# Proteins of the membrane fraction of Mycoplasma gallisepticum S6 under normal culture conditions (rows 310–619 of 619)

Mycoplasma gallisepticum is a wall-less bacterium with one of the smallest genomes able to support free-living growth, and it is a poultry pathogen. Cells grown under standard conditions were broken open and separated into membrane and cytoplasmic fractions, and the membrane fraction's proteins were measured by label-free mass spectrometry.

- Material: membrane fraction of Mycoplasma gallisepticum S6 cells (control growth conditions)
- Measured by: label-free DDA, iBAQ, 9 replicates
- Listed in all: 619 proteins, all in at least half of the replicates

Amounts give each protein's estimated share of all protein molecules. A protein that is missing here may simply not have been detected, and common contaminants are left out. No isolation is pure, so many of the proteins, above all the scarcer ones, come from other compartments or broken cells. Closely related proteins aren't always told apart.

| Rank | Gene name | Description | Share (%) | Detected in |
| --- | --- | --- | --- | --- |
| 310 | thiI | Probable tRNA sulfurtransferase | 0.054 | 9/9 |
| 311 | GCW_03400 | Uncharacterized protein | 0.054 | 9/9 |
| 312 | atpH | ATP synthase subunit delta | 0.054 | 9/9 |
| 313 | rpsI | 30S ribosomal protein S9 | 0.053 | 9/9 |
| 314 | der | GTPase Der | 0.053 | 9/9 |
| 315 | GCW_00080 | Putative peptidase (DUF31) | 0.053 | 9/9 |
| 316 | phoU | Phosphate ABC transporter | 0.052 | 9/9 |
| 317 | GCW_90556 | Aromatic cluster surface protein | 0.052 | 9/9 |
| 318 | GCW_90995 | Heme chaperone HemW | 0.052 | 9/9 |
| 319 | adk | Adenylate kinase | 0.051 | 9/9 |
| 320 | gmk | Guanylate kinase | 0.051 | 9/9 |
| 321 | GCW_02650 | Uncharacterized protein | 0.051 | 9/9 |
| 322 | GCW_03645 | Mutator family transposase | 0.051 | 9/9 |
| 323 | dnaA | Chromosomal replication initiator protein DnaA | 0.05 | 9/9 |
| 324 | infA | Translation initiation factor IF-1 | 0.05 | 9/9 |
| 325 | rpiB | Ribose 5-phosphate isomerase | 0.05 | 9/9 |
| 326 | disA | Diadenylate cyclase | 0.05 | 9/9 |
| 327 | trmE | tRNA modification GTPase MnmE | 0.05 | 9/9 |
| 328 | lepA | Elongation factor 4 | 0.049 | 9/9 |
| 329 | atpG | ATP synthase gamma chain | 0.049 | 9/9 |
| 330 | GCW_01450 | Lipoprotein | 0.049 | 9/9 |
| 331 | GCW_02685 | Uncharacterized protein | 0.048 | 9/9 |
| 332 | GCW_03210 | DNA polymerase III subunit delta | 0.048 | 9/9 |
| 333 | leuS | Leucine--tRNA ligase | 0.048 | 9/9 |
| 334 | map | Methionine aminopeptidase | 0.047 | 9/9 |
| 335 | uvrD | DNA helicase | 0.046 | 9/9 |
| 336 | dnaB | DNA helicase | 0.046 | 9/9 |
| 337 | cbiQ | ABC transporter permease | 0.046 | 9/9 |
| 338 | folA | Dihydrofolate reductase | 0.046 | 9/9 |
| 339 | ptsG_2 | PTS sugar transporter subunit IIA | 0.045 | 9/9 |
| 340 | GCW_02350 | XRE family transcriptional regulator | 0.045 | 9/9 |
| 341 | GCW_01195 | VlhA.1.01 variable lipoprotein family protein | 0.045 | 9/9 |
| 342 | GCW_02505 | Uncharacterized protein | 0.045 | 9/9 |
| 343 | GCW_03690 | DUF31 putative peptidase | 0.045 | 9/9 |
| 344 | rpsP | 30S ribosomal protein S16 | 0.045 | 9/9 |
| 345 | dxr | 1-deoxy-D-xylulose 5-phosphate reductoisomerase | 0.044 | 9/9 |
| 346 | lig | DNA ligase | 0.044 | 9/9 |
| 347 | spoU | rRNA methyltransferase | 0.044 | 9/9 |
| 348 | dnaX | DNA polymerase III subunit gamma/tau | 0.044 | 9/9 |
| 349 | GCW_02165 | Uncharacterized protein | 0.044 | 9/9 |
| 350 | GCW_01455 | Uncharacterized protein | 0.043 | 7/9 |
| 351 | glyA | Serine hydroxymethyltransferase | 0.043 | 9/9 |
| 352 | proS | Proline--tRNA ligase | 0.042 | 9/9 |
| 353 | rny | Ribonuclease Y | 0.041 | 9/9 |
| 354 | GCW_03205 | Uncharacterized protein | 0.041 | 9/9 |
| 355 | efp | Elongation factor P | 0.041 | 9/9 |
| 356 | ygjD | tRNA N6-adenosine threonylcarbamoyltransferase | 0.04 | 9/9 |
| 357 | GCW_91421 | Lipoprotein_X domain-containing protein | 0.04 | 9/9 |
| 358 | argS | Arginine--tRNA ligase | 0.039 | 9/9 |
| 359 | msrB | Peptide methionine sulfoxide reductase MsrB | 0.039 | 9/9 |
| 360 | GCW_01790 | Amino acid permease | 0.039 | 9/9 |
| 361 | GCW_03660 | ATP synthase gamma chain | 0.039 | 9/9 |
| 362 | hatA | High affinity transport system protein | 0.039 | 9/9 |
| 363 | GCW_01470 | Transmembrane protein | 0.038 | 9/9 |
| 364 | GCW_02430 | VlhA.1.05 variable lipoprotein family protein | 0.038 | 9/9 |
| 365 | rnhC | Ribonuclease | 0.038 | 9/9 |
| 366 | GCW_02775 | Deoxyguanosine kinase | 0.038 | 9/9 |
| 367 | dnaE | DNA-directed DNA polymerase | 0.037 | 9/9 |
| 368 | dnaG | DNA primase | 0.037 | 9/9 |
| 369 | GCW_02830 | YqaJ-like viral recombinase domain protein | 0.037 | 9/9 |
| 370 | ftsZ | Cell division protein FtsZ | 0.037 | 9/9 |
| 371 | GCW_00715 | Beta-galactosidase | 0.036 | 9/9 |
| 372 | GCW_03865 | DUF308 domain-containing protein | 0.036 | 9/9 |
| 373 | GCW_02805 | Uncharacterized protein | 0.035 | 9/9 |
| 374 | rpoE | RNAP delta factor | 0.035 | 9/9 |
| 375 | gidA | tRNA uridine 5-carboxymethylaminomethyl modification enzyme MnmG | 0.035 | 9/9 |
| 376 | folD | Bifunctional protein FolD | 0.034 | 9/9 |
| 377 | GCW_03665 | Uncharacterized protein | 0.033 | 9/9 |
| 378 | dppD | Peptide ABC transporter ATP-binding protein | 0.033 | 9/9 |
| 379 | GCW_03360 | VlhA.1.01 variable lipoprotein family protein | 0.033 | 9/9 |
| 380 | atpC | ATP synthase epsilon chain | 0.033 | 9/9 |
| 381 | holB | DNA polymerase III subunit delta | 0.033 | 9/9 |
| 382 | GCW_02290 | Uncharacterized protein | 0.032 | 9/9 |
| 383 | rpl33 | 50S ribosomal protein L33 | 0.032 | 8/9 |
| 384 | tatD | TatD like protein | 0.032 | 9/9 |
| 385 | coaE | Dephospho-CoA kinase | 0.032 | 9/9 |
| 386 | GCW_03965 | Putative peptidase (DUF31) | 0.032 | 9/9 |
| 387 | obgE | GTPase Obg | 0.031 | 9/9 |
| 388 | GCW_00115 | ABC transporter ATP-binding protein | 0.031 | 9/9 |
| 389 | GCW_03335 | Variably expressed lipoprotein and hemagglutinin(VlhA) family protein | 0.031 | 9/9 |
| 390 | arcA_1 | Arginine deiminase | 0.031 | 9/9 |
| 391 | ung | Uracil-DNA glycosylase | 0.031 | 9/9 |
| 392 | cdd | Cytidine deaminase | 0.031 | 9/9 |
| 393 | cmk | Cytidylate kinase | 0.03 | 9/9 |
| 394 | GCW_02405 | VlhA.1.02 variable lipoprotein family protein | 0.03 | 9/9 |
| 395 | tilS | tRNA(Ile)-lysidine synthase | 0.03 | 9/9 |
| 396 | lgt | Phosphatidylglycerol--prolipoprotein diacylglyceryl transferase | 0.03 | 9/9 |
| 397 | GCW_01850 | Uncharacterized protein | 0.03 | 9/9 |
| 398 | GCW_02490 | Phospholipid-binding protein | 0.03 | 9/9 |
| 399 | yqeH | Ribosome biogenesis GTPase YqeH | 0.029 | 9/9 |
| 400 | ylxM | UPF0122 protein GCW_01005 | 0.029 | 9/9 |
| 401 | GCW_00685 | Peptidase U32 | 0.029 | 9/9 |
| 402 | plsX | Phosphate acyltransferase | 0.029 | 9/9 |
| 403 | GCW_00900 | Uncharacterized protein | 0.029 | 9/9 |
| 404 | recR | Recombination protein RecR | 0.029 | 9/9 |
| 405 | valS | Valine--tRNA ligase | 0.028 | 9/9 |
| 406 | potC | Spermidine/putrescine ABC transporter permease | 0.028 | 9/9 |
| 407 | GCW_01550 | Polymerase/histidinol phosphatase N-terminal domain-containing protein | 0.028 | 9/9 |
| 408 | GCW_02300 | AAA ATPase containing von Willebrand factor type A (VWA) domain | 0.028 | 9/9 |
| 409 | GCW_01170 | VlhA.3.08 variable lipoprotein family protein | 0.028 | 9/9 |
| 410 | mgtA | Cation transport ATPase | 0.027 | 9/9 |
| 411 | prfA | Peptide chain release factor 1 | 0.027 | 9/9 |
| 412 | GCW_01960 | VlhA.1.01 variable lipoprotein family protein | 0.027 | 9/9 |
| 413 | ksgA | Ribosomal RNA small subunit methyltransferase A | 0.027 | 9/9 |
| 414 | GCW_00855 | Multidrug and toxic compound extrusion family protein | 0.027 | 9/9 |
| 415 | trmD | tRNA (guanine-N(1)-)-methyltransferase | 0.027 | 9/9 |
| 416 | mtn | 5-methylthioadenosine nucleosidase | 0.027 | 9/9 |
| 417 | GCW_03860 | Uncharacterized protein | 0.026 | 9/9 |
| 418 | GCW_92794 | N-acetylmuramoyl-L-alanine amidase | 0.026 | 9/9 |
| 419 | GCW_00800 | Uncharacterized protein | 0.026 | 9/9 |
| 420 | exo | 5-3 exonuclease | 0.026 | 9/9 |
| 421 | GCW_01420 | IgG-blocking protein M | 0.025 | 9/9 |
| 422 | GCW_00710 | DUF2779 domain-containing protein | 0.025 | 9/9 |
| 423 | nusB | Transcription termination factor NusB | 0.025 | 9/9 |
| 424 | GCW_01600 | Nitrogen fixation protein NifU | 0.024 | 9/9 |
| 425 | GCW_03585 | Non-specific serine/threonine protein kinase | 0.024 | 9/9 |
| 426 | GCW_03085 | Ion channel protein | 0.024 | 9/9 |
| 427 | ispG | 4-hydroxy-3-methylbut-2-en-1-yl diphosphate synthase (flavodoxin) | 0.024 | 9/9 |
| 428 | cysP | Peptidase C1, IgG cleavage protease | 0.023 | 9/9 |
| 429 | ftsK | Cell division protein FtsK | 0.023 | 9/9 |
| 430 | scpA | Bifunctional protein dihydrofolate reductase (DHFR) and ScpA/B segregation and condensation protein | 0.023 | 9/9 |
| 431 | GCW_03835 | Uncharacterized protein | 0.023 | 7/9 |
| 432 | cspR | Putative tRNA (cytidine(34)-2-O)-methyltransferase | 0.023 | 9/9 |
| 433 | GCW_00500 | Protease | 0.022 | 9/9 |
| 434 | smpB | SsrA-binding protein | 0.022 | 9/9 |
| 435 | acpP | Acyl carrier protein | 0.022 | 9/9 |
| 436 | GCW_03095 | Amino acid permease | 0.022 | 9/9 |
| 437 | gatC | Aspartyl/glutamyl-tRNA amidotransferase subunitC | 0.022 | 9/9 |
| 438 | GCW_02865 | Membrane protein DUF1673 | 0.021 | 9/9 |
| 439 | GCW_03740 | Uncharacterized protein | 0.021 | 7/9 |
| 440 | GCW_03330 | Sugar ABC transporter ATP-binding protein | 0.021 | 9/9 |
| 441 | ugpE | ABC transporter permease | 0.02 | 9/9 |
| 442 | GCW_00555 | Aromatic cluster surface protein | 0.02 | 9/9 |
| 443 | GCW_01235 | Esterase | 0.02 | 9/9 |
| 444 | GCW_01095 | Uncharacterized protein | 0.019 | 9/9 |
| 445 | crmB | Cytadherence protein B | 0.019 | 9/9 |
| 446 | GCW_03885 | M-domain IgG blocking protein | 0.019 | 9/9 |
| 447 | nfo | Probable endonuclease 4 | 0.019 | 9/9 |
| 448 | GCW_00545 | ABC transporter | 0.019 | 9/9 |
| 449 | deoA | Thymidine phosphorylase | 0.019 | 9/9 |
| 450 | GCW_03685 | DUF31 domain-containing protein | 0.019 | 9/9 |
| 451 | GCW_03845 | Uncharacterized protein | 0.018 | 9/9 |
| 452 | GCW_01490 | ABC transporter permease, FtsX superfamily | 0.018 | 9/9 |
| 453 | GCW_01295 | Uncharacterized protein | 0.018 | 9/9 |
| 454 | fmt | Methionyl-tRNA formyltransferase | 0.018 | 9/9 |
| 455 | dnaJ_5 | Molecular chaperone DnaJ | 0.018 | 9/9 |
| 456 | GCW_03750 | Uncharacterized protein | 0.018 | 9/9 |
| 457 | GCW_00960 | Peptidase S8 | 0.018 | 9/9 |
| 458 | hsdS_1 | Restriction endonuclease subunit S | 0.018 | 9/9 |
| 459 | GCW_02355 | Site-specific DNA-methyltransferase (adenine-specific) | 0.018 | 9/9 |
| 460 | hsdM | Site-specific DNA-methyltransferase (adenine-specific) | 0.018 | 7/9 |
| 461 | fur | Inorganic ion uptake regulation protein, transcription factor | 0.018 | 9/9 |
| 462 | GCW_02095 | DUF3196 domain-containing protein | 0.018 | 9/9 |
| 463 | mutM | Formamidopyrimidine-DNA glycosylase | 0.018 | 9/9 |
| 464 | GCW_00595 | Serine protease | 0.018 | 9/9 |
| 465 | polC | DNA polymerase III PolC-type | 0.018 | 9/9 |
| 466 | spoT | Guanosine polyphosphate pyrophosphohydrolase | 0.018 | 9/9 |
| 467 | GCW_03415 | Septation ring formation regulator | 0.018 | 9/9 |
| 468 | trmB | tRNA (guanine-N(7)-)-methyltransferase | 0.017 | 9/9 |
| 469 | GCW_00690 | Peptidase U32 | 0.017 | 9/9 |
| 470 | GCW_02820 | Exopolyphosphatase-related protein | 0.017 | 9/9 |
| 471 | era | GTPase Era | 0.017 | 9/9 |
| 472 | pth | Peptidyl-tRNA hydrolase | 0.017 | 9/9 |
| 473 | GCW_01015 | Single-stranded DNA-binding protein | 0.017 | 9/9 |
| 474 | GCW_02855 | RNA helicase | 0.017 | 9/9 |
| 475 | parA | Chromosome partitioning protein ParA | 0.017 | 9/9 |
| 476 | GCW_02075 | Ribosomal processing cysteine protease Prp | 0.016 | 9/9 |
| 477 | GCW_03780 | rRNA methyltransferase | 0.016 | 9/9 |
| 478 | GCW_02180 | NGG1p interacting factor 3 | 0.016 | 9/9 |
| 479 | udk | Uridine kinase | 0.016 | 9/9 |
| 480 | GCW_02160 | Uncharacterized protein | 0.016 | 9/9 |
| 481 | GCW_00465 | DNA polymerase III PolC domain protein | 0.016 | 9/9 |
| 482 | GCW_03800 | Peptidase S8 | 0.016 | 9/9 |
| 483 | GCW_03505 | DUF2179 domain-containing protein | 0.016 | 9/9 |
| 484 | GCW_02515 | Transmembrane protein | 0.015 | 9/9 |
| 485 | ybeY | Endoribonuclease YbeY | 0.015 | 9/9 |
| 486 | pstS | Phosphate ABC transporter substrate-bindingprotein | 0.015 | 9/9 |
| 487 | GCW_01435 | Sugar ABC transporter permease | 0.015 | 7/9 |
| 488 | GCW_01520 | M42 glutamyl-aminopeptidase family protein | 0.015 | 9/9 |
| 489 | csdB | Cysteine desulfurase | 0.015 | 9/9 |
| 490 | GCW_03480 | Esterase | 0.015 | 9/9 |
| 491 | recA | Protein RecA | 0.015 | 9/9 |
| 492 | rsmI | 16S rRNA (Cytidine-2-O-)-methyltransferase RsmI | 0.014 | 9/9 |
| 493 | rnmV | Ribonuclease M5 | 0.014 | 9/9 |
| 494 | GCW_02115 | ABC transporter ATP-binding protein | 0.014 | 9/9 |
| 495 | GCW_02000 | 1-deoxy-D-xylulose-5-phosphate synthase | 0.014 | 9/9 |
| 496 | GCW_01755 | Phosphatidylglycerol lysyltransferase C-terminal domain-containing protein | 0.014 | 9/9 |
| 497 | GCW_00565 | Aromatic cluster surface protein | 0.014 | 9/9 |
| 498 | GCW_00110 | ABC transporter permease | 0.014 | 9/9 |
| 499 | GCW_02340 | Uncharacterized protein | 0.014 | 9/9 |
| 500 | dnaJ_4 | Molecular chaperone DnaJ | 0.013 | 9/9 |
| 501 | GCW_02875 | ER membrane protein SH3, eukaryotic protein | 0.013 | 9/9 |
| 502 | GCW_00150 | Putative conserved protein, contains RING Zn-finger domain | 0.013 | 9/9 |
| 503 | GCW_02360 | Type I restriction endonuclease subunit S | 0.013 | 9/9 |
| 504 | GCW_01525 | Bifunctional protein: major facilitator superfamily transporter and SAM-dependent methyltransferase | 0.013 | 9/9 |
| 505 | GCW_03775 | Uncharacterized protein | 0.013 | 9/9 |
| 506 | GCW_01895 | Esterase | 0.013 | 9/9 |
| 507 | GCW_02110 | ABC transporter permease | 0.013 | 9/9 |
| 508 | GCW_02365 | Type I restriction enzyme endonuclease subunit | 0.012 | 9/9 |
| 509 | GCW_02570 | Uncharacterized protein | 0.012 | 7/9 |
| 510 | fruA | PTS fructose transporter subunit IIABC | 0.012 | 9/9 |
| 511 | GCW_02835 | N-acetyltransferase domain-containing protein | 0.012 | 9/9 |
| 512 | GCW_02390 | VlhA.1.01 variable lipoprotein family protein | 0.012 | 9/9 |
| 513 | dnaJ | Molecular chaperone DnaJ | 0.011 | 9/9 |
| 514 | fldA | Flavodoxin | 0.011 | 9/9 |
| 515 | potB | Spermidine/putrescine ABC transporter permease | 0.011 | 9/9 |
| 516 | GCW_03370 | VlhA.3.06 variable lipoprotein family protein | 0.011 | 9/9 |
| 517 | GCW_01025 | Uncharacterized protein | 0.011 | 9/9 |
| 518 | GCW_03070 | DUF31 domain-containing protein | 0.011 | 9/9 |
| 519 | tmk | Thymidylate kinase | 0.011 | 9/9 |
| 520 | mscL | Large conductance mechanosensitive channel protein MscL | 0.011 | 9/9 |
| 521 | GCW_02370 | Phage abortive infection protein | 0.01 | 9/9 |
| 522 | GCW_00650 | Uncharacterized protein | 0.01 | 5/9 |
| 523 | GCW_90068 | Glycerol kinase | 0.01 | 8/9 |
| 524 | GCW_02700 | Mutator family transposase | 0.0099 | 9/9 |
| 525 | GCW_00725 | Probable transcriptional regulatory protein GCW_00725 | 0.0099 | 9/9 |
| 526 | dut | Deoxyuridine 5-triphosphatenucleotidohydrolase | 0.0097 | 9/9 |
| 527 | GCW_01475 | Uncharacterized protein | 0.0097 | 9/9 |
| 528 | gidB | Ribosomal RNA small subunit methyltransferase G | 0.0096 | 9/9 |
| 529 | rarA | Recombination AAA ATPase RarA | 0.0094 | 9/9 |
| 530 | truA | tRNA pseudouridine synthase A | 0.0093 | 9/9 |
| 531 | GCW_00720 | Uncharacterized protein | 0.0093 | 9/9 |
| 532 | yidC | Preprotein translocase subunit YidC | 0.0092 | 9/9 |
| 533 | GCW_00145 | Dihydroxyacetone kinase | 0.0091 | 9/9 |
| 534 | hsdR | Type I restriction enzyme endonuclease subunit | 0.0089 | 9/9 |
| 535 | pgsA | CDP-diacylglycerol-glycerol-3-phosphate3-phosphatidyltransferase | 0.0088 | 9/9 |
| 536 | truB | tRNA pseudouridine(55) synthase | 0.0087 | 9/9 |
| 537 | GCW_02885 | The alpha-D-phosphohexomutase superfamily protein | 0.0086 | 5/9 |
| 538 | GCW_01250 | Uncharacterized protein | 0.0086 | 9/9 |
| 539 | rsgA | Small ribosomal subunit biogenesis GTPase RsgA | 0.0085 | 9/9 |
| 540 | GCW_00525 | Peptidase S8 | 0.0082 | 9/9 |
| 541 | GCW_02170 | Nitrogen fixation protein | 0.0082 | 7/9 |
| 542 | GCW_00610 | YlxR domain-containing protein | 0.0082 | 5/9 |
| 543 | uvrC | UvrABC system protein C | 0.0081 | 9/9 |
| 544 | rpmI | 50S ribosomal protein L35 | 0.0078 | 9/9 |
| 545 | miaA | tRNA dimethylallyltransferase | 0.0074 | 9/9 |
| 546 | umuC | DNA polymerase IV | 0.0073 | 9/9 |
| 547 | GCW_01980 | Mutator family transposase | 0.0072 | 9/9 |
| 548 | GCW_91202 | Mycoplasma lipoprotein C-terminal domain-containing protein | 0.0072 | 9/9 |
| 549 | GCW_91756 | Uncharacterized protein | 0.0071 | 9/9 |
| 550 | GCW_00675 | Putative pre-16S rRNA nuclease | 0.0071 | 9/9 |
| 551 | GCW_03080 | Lysylphosphatidylglycerol synthetase | 0.0071 | 6/9 |
| 552 | GCW_01930 | VlhA.1.01 variable lipoprotein family protein | 0.0069 | 9/9 |
| 553 | GCW_02475 | Uncharacterized protein | 0.0069 | 8/9 |
| 554 | ugpA | ABC transporter permease | 0.0066 | 9/9 |
| 555 | lspA | Lipoprotein signal peptidase | 0.0066 | 6/9 |
| 556 | GCW_00270 | Uncharacterized protein | 0.0064 | 9/9 |
| 557 | GCW_03325 | ABC transporter permease | 0.0063 | 9/9 |
| 558 | ribF | tRNA-specific 2-thiouridylase MnmA | 0.0062 | 9/9 |
| 559 | rluA_2 | Pseudouridine synthase | 0.0062 | 9/9 |
| 560 | GCW_01100 | Uncharacterized protein | 0.006 | 8/9 |
| 561 | GCW_01580 | Metal-dependent hydrolase | 0.0059 | 7/9 |
| 562 | smtA | S-adenosylmethionine-dependent methyltransferases (SAM or AdoMet-MTase), class I | 0.0059 | 8/9 |
| 563 | ispD | 2-C-methyl-D-erythritol 4-phosphatecytidylyltransferase | 0.0058 | 9/9 |
| 564 | GCW_01150 | VlhA.1.06 variable lipoprotein family protein | 0.0058 | 9/9 |
| 565 | trkG | Cation transporter | 0.0057 | 9/9 |
| 566 | GCW_03155 | DUF1600 domain-containing protein | 0.0057 | 9/9 |
| 567 | GCW_02780 | Deoxyguanosine kinase | 0.0057 | 9/9 |
| 568 | GCW_01480 | Uncharacterized protein | 0.0056 | 6/9 |
| 569 | GCW_00600 | Membrane protein | 0.0053 | 7/9 |
| 570 | GCW_93852 | Uncharacterized protein | 0.005 | 8/9 |
| 571 | GCW_01175 | VlhA.1.01 variable lipoprotein family protein | 0.0049 | 9/9 |
| 572 | rbgA | Ribosome biogenesis GTPase A | 0.0049 | 9/9 |
| 573 | GCW_03985 | Procyclic acidic repetitive protein, M-domain IgG blocking protein | 0.0049 | 9/9 |
| 574 | crmC | Cytadherence protein C | 0.0048 | 9/9 |
| 575 | GCW_03320 | ABC transporter permease | 0.0048 | 9/9 |
| 576 | hatB | High affinity ABC transporter ATPase HatB | 0.0047 | 9/9 |
| 577 | GCW_03945 | Procyclic acidic repetitive protein (PARP), M-domain IgG blocking protein | 0.0046 | 9/9 |
| 578 | mraW | Ribosomal RNA small subunit methyltransferase H | 0.0046 | 9/9 |
| 579 | GCW_02060 | ABC transporter ATP-binding protein | 0.0042 | 8/9 |
| 580 | manA | Mannose-6-phosphate isomerase | 0.0041 | 7/9 |
| 581 | GCW_03625 | Uncharacterized protein | 0.0039 | 7/9 |
| 582 | GCW_00790 | Translation factor/ribosome maturation factor | 0.0038 | 9/9 |
| 583 | GCW_02535 | Uncharacterized protein | 0.0037 | 5/9 |
| 584 | GCW_03345 | VlhA.1.06 variable lipoprotein family protein | 0.0037 | 9/9 |
| 585 | GCW_02140 | 5-formyltetrahydrofolate cyclo-ligase | 0.0036 | 8/9 |
| 586 | GCW_01440 | Sugar ABC transporter permease | 0.0036 | 7/9 |
| 587 | cas1 | CRISPR-associated endonuclease Cas1 | 0.0034 | 9/9 |
| 588 | GCW_02065 | Multidrug ABC transporter permease | 0.0032 | 9/9 |
| 589 | GCW_00585 | Serine protease | 0.0031 | 9/9 |
| 590 | GCW_00520 | Membrane protein | 0.003 | 9/9 |
| 591 | GCW_03150 | DUF1600 domain-containing protein | 0.0029 | 8/9 |
| 592 | GCW_00965 | Membrane protein | 0.0026 | 7/9 |
| 593 | mnuA | Nuclease | 0.0025 | 8/9 |
| 594 | GCW_03185 | Sialidase | 0.0025 | 9/9 |
| 595 | whiA | Probable cell division protein WhiA | 0.0025 | 9/9 |
| 596 | GCW_02770 | CBS domain and DUF21 protein | 0.0024 | 7/9 |
| 597 | GCW_01330 | MATE efflux family protein | 0.0024 | 7/9 |
| 598 | GCW_03980 | M-domain IgG blocking protein | 0.002 | 9/9 |
| 599 | pstA | Phosphate transport system permease protein PstA | 0.0018 | 5/9 |
| 600 | ruvB | Holliday junction ATP-dependent DNA helicase RuvB | 0.0018 | 9/9 |
| 601 | ruvA | Holliday junction ATP-dependent DNA helicase RuvA | 0.0017 | 5/9 |
| 602 | GCW_03130 | Uncharacterized protein | 0.0016 | 9/9 |
| 603 | rpsQ | 30S ribosomal protein S17 | 0.0015 | 9/9 |
| 604 | recO | Recombinase | 0.0015 | 6/9 |
| 605 | GCW_03850 | Uncharacterized protein | 0.0015 | 9/9 |
| 606 | GCW_03160 | DUF1600 domain-containing protein | 0.0013 | 5/9 |
| 607 | GCW_03990 | M-domain IgG blocking protein | 0.0013 | 9/9 |
| 608 | GCW_01255 | Uncharacterized protein | 0.0012 | 9/9 |
| 609 | GCW_02440 | VlhA.1.01 variable lipoprotein family protein | 0.0012 | 9/9 |
| 610 | GCW_93851 | Cytochrome B561, N terminal domain protein | 0.0011 | 7/9 |
| 611 | hemK | Peptide chain release factor N(5)-glutamine methyltransferase | 0.001 | 6/9 |
| 612 | ftsA | Protein homologous to ftsA of Fusobacterium mortiferum | 0.001 | 9/9 |
| 613 | GCW_00590 | Membrane protein | 0.00089 | 7/9 |
| 614 | GCW_01560 | CrmB, ArsD family putative transcriptional regulator | 0.00066 | 9/9 |
| 615 | zip | Zinc transporter | 0.00064 | 5/9 |
| 616 | GCW_03140 | Major facilitator superfamily permease | 0.00054 | 6/9 |
| 617 | rpsN | 30S ribosomal protein S14 type Z | 0.00033 | 7/9 |
| 618 | GCW_01970 | VlhA.5.02 variable lipoprotein family protein | 0.00024 | 5/9 |
| 619 | GCW_00625 | Uncharacterized protein | 0.0002 | 6/9 |